# Sus scrofa SLC22A1 (Solute carrier family 22 member 1) [Q863T6]

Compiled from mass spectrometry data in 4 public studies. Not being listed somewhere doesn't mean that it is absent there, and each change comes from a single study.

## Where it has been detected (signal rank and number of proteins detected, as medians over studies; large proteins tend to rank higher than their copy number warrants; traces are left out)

  liver: no. 1100 of 5600 (1 study)
  kidney: no. 960 of 3300 (1 study)
  glomerulus: no. 850 of 1400 (1 study)

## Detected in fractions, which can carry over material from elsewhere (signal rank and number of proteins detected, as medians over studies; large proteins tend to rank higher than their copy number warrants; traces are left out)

  liver, microsomes: no. 380 of 1800 (1 study)